**Rattus norvegicus Slc39a11 (Zinc transporter ZIP11)**

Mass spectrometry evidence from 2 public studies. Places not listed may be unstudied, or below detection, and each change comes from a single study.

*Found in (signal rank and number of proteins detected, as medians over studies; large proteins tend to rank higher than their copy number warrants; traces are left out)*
- INS-1E cells: no. 6500 of 10000 (1 study)

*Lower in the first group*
- membrane-enriched fraction of rat L6 myoblast cell line differentiated into myotubes | 1 day of differentiation vs undifferentiated myoblasts | 1.3-fold (n=3)
- membrane-enriched fraction of rat L6 myoblast cell line differentiated into myotubes | 3 days of differentiation vs undifferentiated myoblasts | 1.9-fold (n=3)
- membrane-enriched fraction of rat L6 myoblast cell line differentiated into myotubes | 7-day myotubes vs undifferentiated myoblasts | 2.3-fold (n=3)

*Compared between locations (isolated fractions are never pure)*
- Rattus norvegicus INS-1E cells | membrane fraction vs total lysate | 2.2-fold higher (n=3)